Neuropeptide-like peptides nlp-40 (nlp-40) in Caenorhabditis elegans

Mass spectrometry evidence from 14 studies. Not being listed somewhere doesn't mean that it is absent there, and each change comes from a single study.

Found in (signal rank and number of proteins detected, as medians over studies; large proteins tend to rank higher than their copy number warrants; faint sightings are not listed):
• adult | no. 21 of 56 (1 study)
• whole body | no. 1100 of 5100 (4 studies, 640 to 2000)
• adult worm | no. 1000 of 2100 (1 study)
• intestine | no. 1100 of 2100 (1 study)
• whole organism | no. 1400 of 3700 (4 studies, 770 to 1900)
• young adult | no. 2800 of 5200 (2 studies, 2500 to 3100)
• whole animal | no. 2900 of 4300 (1 study)

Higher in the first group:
• single whole adult Caenorhabditis elegans worms | adult day 10 vs adult day 1 | 2.1-fold (n=10)
• single whole adult Caenorhabditis elegans worms | adult day 5 vs adult day 1 | 2.2-fold (n=11)
• whole adult C. elegans worms | day 5 vs day 1 of adulthood, wild type | 1.5-fold (n=4)
• whole adult C. elegans worms | daf-2(e1370) vs wild type, both at day 15 of adulthood | 1.6-fold (n=4)
• whole adult Caenorhabditis elegans worms fed E. coli HT115 | adult day 12 vs adult day 2, both control RNAi | 2.8-fold (n=5)

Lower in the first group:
• whole 4-day-old adult Caenorhabditis elegans EG1285 unc-47p::GFP GABAergic reporter worms | 200 µg/mL silica nanoparticles vs water mock control | 1.8-fold (n=6)

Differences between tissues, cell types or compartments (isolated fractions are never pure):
• Caenorhabditis elegans | gonad vs intestine, single-worm tissue | 10-fold lower (n=6)
• Caenorhabditis elegans | gonad vs intestine, tissue pooled from five worms | 15-fold lower (n=4)
• Caenorhabditis elegans | gonad vs intestine | quantified only in intestine (n=3)